== Phosphatidylinositol 3,4,5-trisphosphate 3-phosphatase TPTE2 (Fragment)(predicted) (TPTE), Gallus gallus [A0A3Q2UA92] ==

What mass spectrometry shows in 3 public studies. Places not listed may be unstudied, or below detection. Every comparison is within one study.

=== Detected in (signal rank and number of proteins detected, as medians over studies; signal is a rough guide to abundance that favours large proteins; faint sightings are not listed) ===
- bursa of Fabricius (Gallus gallus with Reticuloendotheliosis virus) [no. 3200 of 5600 (1 study)]

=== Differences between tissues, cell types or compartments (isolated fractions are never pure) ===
- migrasomes (collagen) vs cell body, in Gallus gallus embryo cells: 2.2-fold higher (n=3)

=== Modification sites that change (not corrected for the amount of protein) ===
- T204+T207+S214 phosphorylation (E1BUX1): 4 h incubation at 37.8 °C vs diapause, in chicken embryos (blastoderm): 1.5-fold lower (n=3)